## Rattus norvegicus AHNAK nucleoprotein 2 (Ahnak2)

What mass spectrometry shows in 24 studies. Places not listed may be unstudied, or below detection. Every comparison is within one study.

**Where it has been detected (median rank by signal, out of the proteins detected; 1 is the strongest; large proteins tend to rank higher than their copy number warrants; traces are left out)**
trigeminal ganglion — rank 54 of 4800 (1 study)
bone marrow mesenchymal stromal cells — rank 160 of 7300 (1 study)
cardiac fibroblasts — rank 220 of 2800 (1 study)
cardiomyocyte-neuron co-culture — rank 470 of 2500 (1 study)
biotube graft — rank 400 of 1600 (1 study)
astrocytes — rank 640 of 3700 (1 study)
spinal cord — rank 1100 of 6700 (2 studies, 68 to 2200)
atrial cardiomyocytes — rank 1200 of 4400 (1 study)
cerebellar white matter — rank 1200 of 4900 (1 study)
heart — rank 1300 of 5400 (2 studies, 1100 to 1600)
lung — rank 2600 of 7600 (2 studies, 2500 to 2700)
skeletal muscle — rank 2000 of 3400 (1 study)
cultured neuronal cells — rank 3200 of 6300 (1 study)
brain — rank 2600 of 3900 (1 study)
submandibular gland — rank 2900 of 4700 (1 study)
neurointermediate lobe of pituitary — rank 4600 of 7000 (1 study)

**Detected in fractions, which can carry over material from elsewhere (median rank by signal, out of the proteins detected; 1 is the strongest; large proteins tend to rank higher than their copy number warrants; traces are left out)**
L6 myoblasts, membranes — rank 54 of 6200 (1 study)

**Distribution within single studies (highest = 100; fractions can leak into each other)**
skeletal muscle 100, lung 85, testis 24

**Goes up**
Tbx18 transduction vs GFP transduction [neonatal rat ventricular myocytes in culture]: 2.7x (n=5)

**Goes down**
bile acid diet (1% w/w, 10 days) vs control diet [colonic epithelial cells isolated from male Wistar Munich rats]: 1.4x (n=5)

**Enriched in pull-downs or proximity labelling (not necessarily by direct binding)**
AKAP2 immunoprecipitation vs control IgG [anti-AKAP2 immunoprecipitations from primary rat cardiac fibroblasts]: quantified only in AKAP2 IP (n=3)

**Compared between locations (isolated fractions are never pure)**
cardiac fibroblasts vs cardiomyocytes [Rattus norvegicus]: 1.8x higher (n=3)
defect callus with scaffold vs contralateral bone, non-diabetic rats, 21 days [femoral bone tissue of rats]: 1.7x higher (n=4)
defect callus with scaffold vs contralateral bone, diabetic rats, 21 days [femoral bone tissue of rats]: 2.1x higher (n=4)
lung vs kidney [Rattus norvegicus]: quantified only in lung (n=4)
leg muscle vs kidney [Rattus norvegicus]: quantified only in leg muscle (n=4)

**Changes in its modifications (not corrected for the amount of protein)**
S1170 phosphorylation (F1LUD3): hyperosmotic stress vs untreated [differentiated rat L6 myotubes]: 3.5x higher (n=3)
S1183 phosphorylation (F1LUD3): DNP vs untreated [differentiated rat L6 myotubes]: 3.5x higher (n=4)
S1562 phosphorylation (F1LUD3): thapsigargin vs untreated [differentiated rat L6 myotubes]: quantified only in thapsigargin (n=4)
S2030 phosphorylation (F1LUD3): TPA vs untreated [differentiated rat L6 myotubes]: 9x higher (n=3)
S2030 phosphorylation (F1LUD3): hyperosmotic stress vs untreated [differentiated rat L6 myotubes]: 3.3x higher (n=3)
S2356 phosphorylation (F1LUD3): thapsigargin vs untreated [differentiated rat L6 myotubes]: quantified only in thapsigargin (n=4)
S3204 phosphorylation (F1LUD3): DNP vs untreated [differentiated rat L6 myotubes]: 2.7x lower (n=4)
S3204 phosphorylation (F1LUD3): thapsigargin vs untreated [differentiated rat L6 myotubes]: 5.4x higher (n=4)
S3204 phosphorylation (F1LUD3): hyperosmotic stress vs untreated [differentiated rat L6 myotubes]: 5x higher (n=3)
S3209 phosphorylation (F1LUD3): DNP vs untreated [differentiated rat L6 myotubes]: 2.7x lower (n=4)
S3209 phosphorylation (F1LUD3): thapsigargin vs untreated [differentiated rat L6 myotubes]: 5.2x higher (n=4)
S3209 phosphorylation (F1LUD3): hyperosmotic stress vs untreated [differentiated rat L6 myotubes]: 3.6x higher (n=3)
S333 phosphorylation (F1LUD3): aripiprazole vs untreated [differentiated rat L6 myotubes]: quantified only in aripiprazole (n=4)
S333 phosphorylation (F1LUD3): hyperosmotic stress vs untreated [differentiated rat L6 myotubes]: 2.8x higher (n=3)
S345 phosphorylation (F1LUD3): TPA vs untreated [differentiated rat L6 myotubes]: 6.4x higher (n=3)
S345 phosphorylation (F1LUD3): hyperosmotic stress vs untreated [differentiated rat L6 myotubes]: 3x higher (n=3)
S376 phosphorylation (F1LUD3): aripiprazole vs untreated [differentiated rat L6 myotubes]: quantified only in aripiprazole (n=4)
S3886 phosphorylation (F1LUD3): hyperosmotic stress vs untreated [differentiated rat L6 myotubes]: 1.9x lower (n=3)
S3891 phosphorylation (F1LUD3): aripiprazole vs untreated [differentiated rat L6 myotubes]: 1.6x higher (n=4)
S3891 phosphorylation (F1LUD3): hyperosmotic stress vs untreated [differentiated rat L6 myotubes]: 3.4x higher (n=3)
S4167 phosphorylation (F1LUD3): thapsigargin vs untreated [differentiated rat L6 myotubes]: 3.1x higher (n=4)
S424 phosphorylation (F1LUD3): DNP vs untreated [differentiated rat L6 myotubes]: 3.6x lower (n=4)
S4289 phosphorylation (F1LUD3): hyperosmotic stress vs untreated [differentiated rat L6 myotubes]: 8.6x higher (n=3)
S4351 phosphorylation (F1LUD3): thapsigargin vs untreated [differentiated rat L6 myotubes]: quantified only in thapsigargin (n=4)
S4622 phosphorylation (F1LUD3): hyperosmotic stress vs untreated [differentiated rat L6 myotubes]: 2x higher (n=3)
S4774 phosphorylation (F1LUD3): TPA vs untreated [differentiated rat L6 myotubes]: 30x higher (n=3)
S485 phosphorylation (F1LUD3): thapsigargin vs untreated [differentiated rat L6 myotubes]: quantified only in thapsigargin (n=4)
S4850 phosphorylation (F1LUD3): DNP vs untreated [differentiated rat L6 myotubes]: 3.1x higher (n=4)
S490 phosphorylation (F1LUD3): hyperosmotic stress vs untreated [differentiated rat L6 myotubes]: 2.8x higher (n=3)
S5115 phosphorylation (F1LUD3): hyperosmotic stress vs untreated [differentiated rat L6 myotubes]: 2.6x higher (n=3)
S5118 phosphorylation (F1LUD3): hyperosmotic stress vs untreated [differentiated rat L6 myotubes]: 2.4x higher (n=3)
S5230 phosphorylation (F1LUD3): hyperosmotic stress vs untreated [differentiated rat L6 myotubes]: 4.5x higher (n=3)
S5233 phosphorylation (F1LUD3): hyperosmotic stress vs untreated [differentiated rat L6 myotubes]: 4.2x higher (n=3)
S5261 phosphorylation (F1LUD3): hyperosmotic stress vs untreated [differentiated rat L6 myotubes]: 2.4x higher (n=3)
S5285 phosphorylation (F1LUD3): DNP vs untreated [differentiated rat L6 myotubes]: 5.2x lower (n=4)
S5285 phosphorylation (F1LUD3): aripiprazole vs untreated [differentiated rat L6 myotubes]: 2x lower (n=4)
S5285 phosphorylation (F1LUD3): thapsigargin vs untreated [differentiated rat L6 myotubes]: 5.7x higher (n=4)
S5505 phosphorylation (F1LUD3): DNP vs untreated [differentiated rat L6 myotubes]: 2.7x lower (n=4)
S5505 phosphorylation (F1LUD3): thapsigargin vs untreated [differentiated rat L6 myotubes]: 2.8x higher (n=4)
T121 phosphorylation (F1LUD3): aripiprazole vs untreated [differentiated rat L6 myotubes]: 5.1x higher (n=4)
T1791 phosphorylation (F1LUD3): thapsigargin vs untreated [differentiated rat L6 myotubes]: 100x higher (n=4)
T4347 phosphorylation (F1LUD3): thapsigargin vs untreated [differentiated rat L6 myotubes]: quantified only in thapsigargin (n=4)